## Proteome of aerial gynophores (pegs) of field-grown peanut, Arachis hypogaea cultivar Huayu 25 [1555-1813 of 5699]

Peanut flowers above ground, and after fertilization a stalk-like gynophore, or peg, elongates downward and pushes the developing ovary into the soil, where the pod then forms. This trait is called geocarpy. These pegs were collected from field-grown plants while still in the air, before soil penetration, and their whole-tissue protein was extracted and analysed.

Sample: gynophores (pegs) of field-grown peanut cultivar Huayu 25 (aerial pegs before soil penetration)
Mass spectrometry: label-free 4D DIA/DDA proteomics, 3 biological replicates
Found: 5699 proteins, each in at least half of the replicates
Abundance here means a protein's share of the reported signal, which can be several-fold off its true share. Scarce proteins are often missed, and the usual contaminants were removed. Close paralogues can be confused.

rank	gene_name	accession	description	abundance (ppm)
1555	Ahy_B03g066648	A0A445A4K3	GFO_IDH_MocA domain-containing protein(predicted)	82
1556	Ahy_B09g100010	A0A444XVG1	ATP-dependent Clp protease proteolytic subunit	82
1557	Ahy_B08g089096	A0A444XXJ6	CLPTM1-like membrane protein cnrB isoform X1(predicted)	82
1558	Ahy_B10g105149	A0A444X7B0	Putative acyl-activating enzyme 17, peroxisomal(predicted)	82
1559	Ahy_A02g009889	A0A445EID1	Rx_N domain-containing protein(predicted)	82
1560	LSM3	A0A444YX81	U6 snRNA-associated Sm-like protein LSm3	82
1561	Ahy_A09g042850	A0A445BGX6	3-oxo-5-alpha-steroid 4-dehydrogenase family protein(predicted)	81
1562	Ahy_A07g031745	A0A445C4W0	Bet_v_1 domain-containing protein	81
1563	Ahy_B10g106080	A0A444X9S3	Putative nucleotide-binding alpha-beta plait domain-containing protein(predicted)	81
1564	Ahy_A06g026200	A0A445CJQ3	PKS_ER domain-containing protein	81
1565	Ahy_A04g017796	A0A445DC48	Leucine carboxyl methyltransferase 1 homolog	81
1566	Ahy_B02g058257	A0A445AEA0	Altered inheritance of mitochondria protein 24, mitochondrial	81
1567	Ahy_A03g012603	A0A445DTT0	Putative aquaporin PIP1-2(predicted)	81
1568	Ahy_B03g061991	A0A444ZT03	TPR_REGION domain-containing protein	81
1569	Ahy_B09g100183	A0A444XX17	subtilisin-like protease SBT1.3(predicted)	81
1570	Ahy_B03g068044	A0A445A8K2	SH3 domain-containing protein(predicted)	81
1571	Ahy_B04g069402	A0A444ZCH6	DUF3700 domain-containing protein	81
1572	Ahy_A07g035965	A0A445CEV4	Lactase	81
1573	Ahy_B05g078082	A0A444Z6A6	Pyruvate dehydrogenase E1 component subunit alpha	81
1574	Ahy_B07g088128	A0A444YDT2	Bet_v_1 domain-containing protein	81
1575	Ahy_A06g026681	A0A445CL92	LRRNT_2 domain-containing protein	81
1576	Ahy_B03g067658	A0A445A7Q9	(1->3)-beta-glucan endohydrolase	80
1577	Ahy_Scaffold1g107064	A0A444WUJ5	Protein kinase domain-containing protein	80
1578	Ahy_B07g087042	A0A444YB73	AB hydrolase-1 domain-containing protein	80
1579	Ahy_A09g043805	A0A445BJ13	Ribosomal protein S7	80
1580	Ahy_B04g070180	A0A444ZFL3	Importin subunit alpha	80
1581	Ahy_B06g084717	A0A444YSL1	Polysacc_synt_4 domain-containing protein	80
1582	Ahy_B02g057472	A0A445ABZ3	CAAD domain-containing protein	80
1583	Ahy_B10g100816	A0A444WXU4	Proline iminopeptidase	80
1584	Ahy_B01g056385	A0A445AYN9	(DL)-glycerol-3-phosphatase 2 isoform X2(predicted)	80
1585	Ahy_B01g056513	A0A445AZ04	Rhodanese domain-containing protein	80
1586	Ahy_B04g068880	A0A444ZAW5	SEC7 domain-containing protein	80
1587	Ahy_B06g084193	A0A444YR65	Beta-glucosidase BoGH3B isoform A(predicted)	79
1588	Ahy_A02g005555	A0A445E6Z9	DEAD-box ATP-dependent RNA helicase 38(predicted)	79
1589	Ahy_A01g000771	A0A445EL42	Aspartic proteinase(predicted)	79
1590	Ahy_B04g068987	A0A444ZBB0	L-ascorbate oxidase	79
1591	Ahy_A06g026554	A0A445CKS9	Sm domain-containing protein	79
1592	Ahy_A03g011375	A0A445DQJ5	ATPase_AAA_core domain-containing protein	79
1593	Ahy_B05g075752	A0A444Z1W1	eRF1_1 domain-containing protein	79
1594	Ahy_B08g089822	A0A444XYY6	Carotenoid 9,10(9',10')-cleavage dioxygenase 1(predicted)	78
1595	Ahy_A02g008116	A0A445EE22	WPP domain-containing protein	78
1596	Ahy_A10g051153	A0A445BBR9	Lipase_GDSL domain-containing protein	78
1597	CYC	G9HPX8	Peptidyl-prolyl cis-trans isomerase	78
1598	Ahy_A06g027746	A0A445CPK9	Plasma membrane ATPase	78
1599	Ahy_B06g084100	A0A444YR78	5-methyltetrahydropteroyltriglutamate--homocysteine S-methyltransferase	78
1600	Ahy_B01g055456	A0A445AWD9	Cas1_AcylT domain-containing protein	78
1601	Ahy_B03g068622	A0A445AAH7	Arogenate dehydratase	78
1602	Ahy_A04g017830	A0A445DC59	Peptidase_S8 domain-containing protein	77
1603	Ahy_A09g041870	A0A444XUI0	probable prefoldin subunit 5(predicted)	77
1604	Ahy_B10g105725	A0A444X8P6	protein SPIRAL1-like 2(predicted)	77
1605	Ahy_A09g045115	A0A445BLL2	Pyruvate dehydrogenase E1 component subunit beta	77
1606	Ahy_Scaffold7g108285	A0A444WNW6	WPP domain-containing protein	77
1607	Ahy_A06g027370	A0A444YJU5	Ribosomal protein L22e(predicted)	77
1608	Ahy_A08g038850	A0A445BUU3	ER membrane protein complex subunit 3	77
1609	Ahy_A06g030930	A0A445CXW8	Polyadenylate-binding protein	77
1610	Ahy_A01g003272	A0A445ESJ1	Cytochrome c oxidase subunit 6a, mitochondrial-like protein(predicted)	77
1611	Ahy_A04g020799	A0A445DIK1	probable histone-arginine methyltransferase 1.3 isoform X1(predicted)	76
1612	Ahy_B04g069612	A0A444ZD95	NADH-u_ox-rdase domain-containing protein	76
1613	Ahy_A03g016162	A0A445E2G9	protein RETICULATA-RELATED 4, chloroplastic-like(predicted)	76
1614	Ahy_A03g014944	A0A445DZD2	Histone H2A	76
1615	Ahy_B01g055601	A0A445AWN3	Bet_v_1 domain-containing protein	76
1616	Ahy_A10g048329	A0A445B4X8	Stromal cell-derived factor 2-like protein(predicted)	76
1617	Ahy_B09g096594	A0A444XLJ1	Amidase	76
1618	Ahy_A03g011231	A0A445DQ50	protein DJ-1 homolog D(predicted)	76
1619	Ahy_A06g027407	A0A445CNK6	Protein YIP	76
1620	Ahy_B03g063076	A0A444ZW51	Delta-1-pyrroline-5-carboxylate synthase	76
1621	Ahy_B05g074158	A0A444YY37	Clp R domain-containing protein	76
1622	Ahy_B07g088748	A0A444YFA1	RNA-binding protein Musashi like Rbp6(predicted)	76
1623	Ahy_A01g002555	A0A445EQW5	Protein-L-isoaspartate O-methyltransferase	76
1624	Ahy_A08g041157	A0A445C1R6	Exostosin domain-containing protein	76
1625	Ahy_B02g060506	A0A445AIJ9	Cytochrome b5 heme-binding domain-containing protein	75
1626	Ahy_A10g050671	A0A445BA36	Deoxyuridine 5'-triphosphate nucleotidohydrolase	75
1627	Ahy_A09g044134	A0A445BJK4	PITH domain-containing protein	75
1628	Ahy_A06g027029	A0A445CME2	Heat shock factor-binding protein(predicted)	75
1629	Ahy_A06g025882	A0A445CIZ1	t-SNARE coiled-coil homology domain-containing protein	75
1630	Ahy_B07g087860	A0A444YD64	Mitochondrial glycoprotein(predicted)	75
1631	Ahy_A01g002839	A0A445ERK3	L-lactate dehydrogenase	75
1632	Ahy_B05g077389	A0A444Z4Y7	Methyltransferase	75
1633	Ahy_B03g063241	A0A444ZWU3	Clathrin light chain	75
1634	Ahy_A03g011401	A0A445DQL6	Ultraviolet-B receptor UVR8 (Fragment)(predicted)	75
1635	Ahy_B06g084624	A0A444YSE6	AB hydrolase-1 domain-containing protein	75
1636	Ahy_B01g053665	A0A445ASA4	Rhizopine catabolism protein mocA(predicted)	74
1637	Ahy_A01g000092	A0A445EJG0	Malate dehydrogenase	74
1638	Ahy_A02g007805	A0A445ED69	Carboxypeptidase	74
1639	Ahy_B10g102064	A0A444X1A2	Inositol-3-phosphate synthase	74
1640	Ahy_B03g061793	A0A444ZRY3	Peptidylprolyl isomerase	74
1641	Ahy_A10g049432	A0A445B746	Abhydrolase_3 domain-containing protein	74
1642	Ahy_B08g089032	A0A444XWM7	E2 ubiquitin-conjugating enzyme	74
1643	Ahy_A07g033472	A0A445C9C7	Aamy domain-containing protein	74
1644	Ahy_A07g031053	A0A445C2Q5	DAZ-associated protein 1(predicted)	74
1645	Ahy_B03g063056	A0A444ZW24	Tropinone reductase-like protein(predicted)	74
1646	Ahy_A10g047235	A0A445B242	PPR_long domain-containing protein	74
1647	Ahy_A10g050848	A0A445BAM1	5-oxoprolinase, putative(predicted)	74
1648	Ahy_B04g072291	A0A444ZMV5	Alba domain-containing protein	74
1649	Ahy_A08g039591	A0A445BX71	Plant/T7A14-6 protein(predicted)	73
1650	Ahy_A06g027186	A0A445CMW5	Protein kinase domain-containing protein	73
1651	Ahy_A08g040030	A0A445BXX8	Thioredoxin domain-containing protein	73
1652	Ahy_A06g029976	A0A445CUQ5	Dynamin-related protein 1E(predicted)	73
1653	Ahy_B08g089610	A0A444XYC4	AA_kinase domain-containing protein	73
1654	Ahy_B03g068169	A0A445A908	Allene oxide synthase 3(predicted)	73
1655	Ahy_B01g055225	A0A445AVP4	Glyco_18 domain-containing protein	73
1656	Ahy_A09g046409	A0A445BPP0	stem 28 kDa glycoprotein-like(predicted)	73
1657	Ahy_B05g078749	A0A444Z7X9	Chalcone synthase(predicted)	72
1658	Ahy_A04g021461	A0A445DKG9	RRM domain-containing protein	72
1659	Ahy_A07g034559	A0A445CC66	Putative actinidain(predicted)	72
1660	Ahy_A04g020244	A0A445DH96	vesicle-associated membrane protein 722-like(predicted)	72
1661	Ahy_A08g038490	A0A445BTK8	GRAM domain-containing protein	72
1662	Ahy_A09g041769	A0A445BDQ8	Transketolase	72
1663	Ahy_A03g015158	A0A445DZS7	Acyl-coenzyme A oxidase	72
1664	Ahy_B08g093555	A0A444Y6I6	photosystem II repair protein PSB27-H1, chloroplastic(predicted)	72
1665	Ahy_A03g016418	A0A445E378	Rac-type small GTP-binding protein(predicted)	71
1666	Ahy_B01g051572	A0A445AM74	KH domain-containing protein	71
1667	Ahy_B09g095109	A0A444XDQ6	USP domain-containing protein(predicted)	71
1668	Ahy_B10g104920	A0A444X6R7	ER membrane protein complex subunit 1	71
1669	Ahy_A10g047787	A0A445B3I7	STI1 domain-containing protein(predicted)	71
1670	Ahy_B05g079278	A0A444Z9F0	Thioredoxin domain-containing protein	71
1671	Ahy_B04g072242	A0A444ZMU5	AB hydrolase-1 domain-containing protein	71
1672	Ahy_B08g094427	A0A444Y8Y6	TauD domain-containing protein	71
1673	Ahy_A01g004731	A0A445EWZ5	Thioredoxin domain-containing protein	70
1674	Ahy_A07g035610	A0A445CE79	Mannan endo-1,4-beta-mannosidase	70
1675	Ahy_Scaffold1g107167	A0A444WUT3	Phospholipase D	70
1676	Ahy_A05g023777	A0A445D4P0	Kunitz-type trypsin inhibitor-like 2 protein (Fragment)(predicted)	70
1677	Ahy_A05g024905	A0A445D7E6	protein CDI(predicted)	70
1678	Ahy_B01g055086	A0A445AV21	MHD domain-containing protein	70
1679	Ahy_B09g094531	A0A444XBG4	Monocopper oxidase-like protein SKS1(predicted)	70
1680	Ahy_A08g037518	A0A445BR63	NmrA domain-containing protein	70
1681	Ahy_B09g098559	A0A444XRI9	Acyl-CoA-binding domain-containing protein	70
1682	Ahy_A07g036780	A0A445CH18	Tr-type G domain-containing protein	70
1683	Ahy_A02g007510	A0A445ECE1	C2H2-type domain-containing protein(predicted)	70
1684	Ahy_A09g046349	A0A445BPJ4	vacuolar protein sorting-associated protein 26B isoform X1(predicted)	70
1685	Ahy_B09g096138	A0A444XIS0	Protoporphyrinogen oxidase	69
1686	Ahy_B08g089701	A0A444XYN2	AB hydrolase-1 domain-containing protein	69
1687	Ahy_A10g050466	A0A445B9I7	Lipase_GDSL domain-containing protein	69
1688	Ahy_A03g010646	A0A445DN22	RING-type domain-containing protein	69
1689	Ahy_B09g097248	A0A444XNW7	Ubiquitin carboxyl-terminal hydrolase	69
1690	Ahy_A04g018028	A0A445DCP6	5-amino-6-(5-phosphoribosylamino)uracil reductase	69
1691	Ahy_B03g068366	A0A445A9H3	AAA domain-containing protein	69
1692	Ahy_B05g075716	A0A444Z1T8	Sucrose synthase	69
1693	Ahy_B06g084342	A0A444YRM8	apyrase 2(predicted)	69
1694	Ahy_A04g017954	A0A445DCH0	Phosphoglycolate phosphatase 1B, chloroplastic(predicted)	69
1695	Ahy_A06g027269	A0A445CN27	Aspartic proteinase isoform E(predicted)	69
1696	Ahy_A03g014502	A0A445DY80	probable 3-hydroxyisobutyrate dehydrogenase-like 1, mitochondrial(predicted)	69
1697	Ahy_B03g068469	A0A445AA69	Mitogen-activated protein kinase	69
1698	Ahy_A04g017460	A0A445DB42	DSBA domain-containing protein	68
1699	Ahy_B01g056633	A0A445AZ92	Furry(predicted)	68
1700	Ahy_B01g056895	A0A445AZS7	AB hydrolase-1 domain-containing protein(predicted)	68
1701	Ahy_B01g054211	A0A445ATI1	probable aspartyl aminopeptidase(predicted)	68
1702	Ahy_A04g018035	A0A445DCS8	PSI subunit V	68
1703	Ahy_B09g100180	A0A444XW40	Alpha-L-fucosidase	68
1704	Ahy_A09g046664	A0A445BQJ6	H(+)-exporting diphosphatase	68
1705	Ahy_B07g088942	A0A444YG18	Endoplasmic reticulum-Golgi intermediate compartment protein 3(predicted)	68
1706	Ahy_B06g082111	A0A444YMW9	protein GPR107-like(predicted)	68
1707	Ahy_A04g017192	A0A445DA84	Heat shock protein 70 family(predicted)	68
1708	Ahy_A04g017157	A0A445DA68	(1->3)-beta-glucan endohydrolase	68
1709	Ahy_B07g088907	A0A444YFV7	Aldo_ket_red domain-containing protein	68
1710	Ahy_B02g060340	A0A445AIC6	O-methyltransferase, putative(predicted)	68
1711	Ahy_A10g048808	A0A445B5Z4	SAM domain-containing protein	68
1712	Ahy_A03g015634	A0A445E0T7	Riboflavin synthase(predicted)	68
1713	Ahy_A05g022821	A0A445D1Z9	Aldose 1-epimerase	68
1714	Ahy_A07g033768	A0A445CA43	TolB protein(predicted)	68
1715	Ahy_A01g001454	A0A445ENC9	Sialidase domain-containing protein	68
1716	Ahy_B07g087196	A0A444YBG4	Putative O-methyltransferase 3(predicted)	68
1717	Ahy_A03g013510	A0A445DVL6	ATP synthase subunit alpha, mitochondrial	68
1718	Ahy_B09g097443	A0A444XP65	BOWMAN_BIRK domain-containing protein	68
1719	Ahy_A03g011118	A0A445DPP7	Signal recognition particle receptor subunit beta	68
1720	Ahy_B01g053539	A0A445ARY4	(RS)-norcoclaurine 6-O-methyltransferase (Fragment)(predicted)	67
1721	Ahy_A02g006443	A0A445ALA3	Ribosomal_L2_C domain-containing protein	67
1722	Ahy_A01g001675	A0A445EP42	Protein kinase domain-containing protein	67
1723	Ahy_B10g102348	A0A444X1X5	Lipoyl-binding domain-containing protein	67
1724	Ahy_B07g088730	A0A444YFB4	putative BPI/LBP family protein At1g04970(predicted)	67
1725	Ahy_A03g010502	A0A444ZTC6	60S ribosomal protein L3(predicted)	67
1726	Ahy_A10g046772	A0A445B0I1	Serine/threonine-protein phosphatase	67
1727	Ahy_B01g055042	A0A445AV11	Subtilisin-like protease(predicted)	67
1728	Ahy_A01g001470	A0A445AV59	Putative ADP-ribosylation factor 3(predicted)	67
1729	Ahy_A04g018407	A0A444ZLZ0	peroxisomal membrane protein 11C(predicted)	67
1730	Ahy_A08g038486	A0A445BTK6	NAD(P)H-hydrate epimerase	67
1731	Ahy_B09g095196	A0A444XDK3	Tryptophanyl-tRNA synthetase	67
1732	Ahy_B02g059028	A0A445AFX8	Prefoldin subunit 4	67
1733	Ahy_B04g069392	A0A444ZCG5	Peptidase A1 domain-containing protein	67
1734	Ahy_B06g086060	A0A444YWK7	30S ribosomal protein S9(predicted)	67
1735	Ahy_A04g020840	A0A445DIP1	3-hydroxyacyl-CoA dehydrogenase	67
1736	Ahy_B04g068923	A0A444ZB19	H(+)-exporting diphosphatase	67
1737	Ahy_A04g018402	A0A445DDJ7	OMPdecase	67
1738	Ahy_B02g057294	A0A445ABL5	Cysteine synthase	67
1739	Ahy_A01g001696	A0A445EPH2	stress-response A/B barrel domain-containing protein UP3(predicted)	66
1740	Ahy_A06g027290	A0A445CN78	ATP citrate synthase	66
1741	Ahy_B07g088295	A0A444YE33	ML domain-containing protein	66
1742	Ahy_A06g027528	A0A445CNZ8	Ankyrin-1 isoform B(predicted)	66
1743	Ahy_B03g064043	A0A444ZYI2	Ribosomal_S17_N domain-containing protein	66
1744	Ahy_A01g004203	A0A445EVK7	Ycf54-like protein(predicted)	66
1745	Ahy_A10g047851	A0A445B3M2	ATP synthase subunit gamma	66
1746	Ahy_A06g027202	A0A445CMW6	Protein transport protein SEC23	66
1747	Ahy_B05g079749	A0A444ZAT6	Branched-chain-amino-acid aminotransferase	66
1748	Ahy_Scaffold1g106681	A0A444WRA7	Cytochrome P450 monooxygenase CYP84A16(predicted)	66
1749	Ahy_A06g029272	A0A445CSR8	Protein CLP1 homolog	66
1750	Ahy_A10g047332	A0A445B2A8	6-phosphogluconate dehydrogenase, decarboxylating	66
1751	Ahy_A06g029867	A0A445CUF8	RRM domain-containing protein	65
1752	Ahy_A08g039114	A0A445BVS9	Aldehyde dehydrogenase	65
1753	Ahy_A08g040268	A0A445BYS0	Proton pump-interactor 1(predicted)	65
1754	Ahy_A04g021311	A0A445DKE3	DLH domain-containing protein(predicted)	65
1755	Ahy_Scaffold1g107482	A0A444WW01	PKS_ER domain-containing protein	65
1756	Ahy_A09g044816	A0A445BKU9	Calreticulin	65
1757	Ahy_B09g096162	A0A444XIV6	Peptidyl-prolyl cis-trans isomerase	65
1758	Ahy_A05g024234	A0A445D5P2	pentatricopeptide repeat-containing protein At1g26460, mitochondrial(predicted)	65
1759	Ahy_A02g009525	A0A445EHA2	Glycosyltransferase	65
1760	Ahy_B03g068150	A0A445A8S1	Phospholipase A-2-activating protein isoform A(predicted)	65
1761	Ahy_B04g070579	A0A444ZHQ4	Subtilisin-like protease SBT2.6 isoform A(predicted)	65
1762	Ahy_B09g095086	A0A444XDA0	M20_dimer domain-containing protein	65
1763	Ahy_A04g019605	A0A445DGA7	Mitochondrial glycoprotein(predicted)	65
1764	Ahy_A07g031438	A0A445C3X1	Reticulon-like protein	65
1765	Ahy_B03g068256	A0A445A9F2	Beta-glucosidase 12(predicted)	65
1766	Ahy_B03g065962	A0A445A2S2	LRRNT_2 domain-containing protein	65
1767	Ahy_A05g021999	A0A445CZB2	Cytochrome b5 heme-binding domain-containing protein	65
1768	Ahy_B03g065704	A0A445A266	Beta-galactosidase	64
1769	Ahy_Scaffold1g107154	A0A444WUN0	Peroxidase	64
1770	Ahy_B02g057942	A0A445ADB7	Cytochrome P450 monooxygenase CYP51G1 (Fragment)(predicted)	64
1771	Ahy_B06g081002	A0A444YJP7	Bifunctional epoxide hydrolase 2(predicted)	64
1772	Ahy_B01g056256	A0A445AYH9	4-diphosphocytidyl-2C-methyl-D-erythritol synthase	64
1773	Ahy_A02g007594	A0A445ECP4	Fe2OG dioxygenase domain-containing protein	64
1774	Ahy_A07g034718	A0A445CCI8	Tubulin-folding cofactor A	64
1775	Ahy_A09g045734	A0A445BN42	Hexosyltransferase	63
1776	Ahy_B01g056732	A0A445AZE0	(1->3)-beta-glucan endohydrolase	63
1777	Ahy_B02g058041	A0A445ADP2	C2 domain-containing protein	63
1778	Ahy_A01g000120	A0A445EJD6	Pentose-5-phosphate 3-epimerase	63
1779	Ahy_A09g044366	A0A445BK64	Bifunctional TH2 protein, mitochondrial isoform A(predicted)	63
1780	Ahy_A08g039182	A0A445BW01	Outer envelope pore protein 16, chloroplastic(predicted)	63
1781	Ahy_B07g088364	A0A444YEB7	S5A_REDUCTASE domain-containing protein	63
1782	Ahy_B06g079864	A0A444YGI3	Beta-galactosidase	63
1783	Ahy_B04g069686	A0A444ZDA0	CRAL-TRIO domain-containing protein	63
1784	Ahy_B04g073637	A0A444ZQW5	UPF0510 protein INM02(predicted)	63
1785	Ahy_B09g099866	A0A444XV50	Cysteinyl-tRNA synthetase	63
1786	Ahy_B04g071573	A0A444ZL37	Protein RETICULATA-RELATED 3, chloroplastic isoform A(predicted)	63
1787	Ahy_A10g050306	A0A445B914	Chaperone protein dnaJ A6, chloroplastic (Fragment)(predicted)	63
1788	Ahy_B02g057965	A0A445AD99	Malate dehydrogenase	63
1789	Ahy_B03g063320	A0A444ZX26	PB1 domain-containing protein	63
1790	Ahy_B06g081995	A0A444YMJ1	Eukaryotic translation initiation factor 3 subunit A	62
1791	Ahy_A04g019093	A0A445DF95	Pyruvate decarboxylase	62
1792	Ahy_A05g023431	A0A445D3C1	Transmembrane protein, putative(predicted)	62
1793	Ahy_A08g039444	A0A445BWT3	40S ribosomal protein S27	62
1794	Ahy_Scaffold1g107082	A0A444WUD8	Ubiquitin carboxyl-terminal hydrolase	62
1795	Ahy_A07g031091	A0A445C2T4	Neutral ceramidase	62
1796	Ahy_A02g006716	A0A445EAK0	acyl-coenzyme A oxidase 4, peroxisomal isoform X1(predicted)	62
1797	Ahy_A09g041768	A0A445BDW2	Formyltetrahydrofolate synthetase	62
1798	Ahy_B04g073638	A0A444ZQZ6	Calreticulin	62
1799	Ahy_A04g017757	A0A445DBY6	UDPGT domain-containing protein	62
1800	Ahy_A02g006024	A0A445E8Z0	Serine/threonine-protein phosphatase	62
1801	Ahy_A05g021779	A0A445CYG4	GFO_IDH_MocA domain-containing protein	62
1802	Ahy_A04g021264	A0A445DJU1	RAB1A(predicted)	62
1803	Ahy_B09g099617	A0A444XV98	Protease	62
1804	Ahy_A10g049332	A0A445B6X6	N-acyl-L-amino-acid amidohydrolase	62
1805	Ahy_A09g045403	A0A445BMB0	subtilisin-like protease SBT1.4(predicted)	62
1806	Ahy_A10g049302	A0A445B6W4	Abhydrolase_3 domain-containing protein	61
1807	Ahy_B09g097246	A0A444XP16	Protein kinase domain-containing protein	61
1808	Ahy_B06g085765	A0A444YVN2	Aminotran_1_2 domain-containing protein	61
1809	Ahy_Scaffold6g107886	A0A444WNV5	FAD-binding PCMH-type domain-containing protein	61
1810	GST	C7F8A3	Glutathione transferase	61
1811	Ahy_A02g007606	A0A445ED64	CDK5RAP3-like protein(predicted)	61
1812	Ahy_B06g082323	A0A444YN73	RRM domain-containing protein	61
1813	Ahy_B08g091007	A0A444Y177	Isocitrate dehydrogenase	61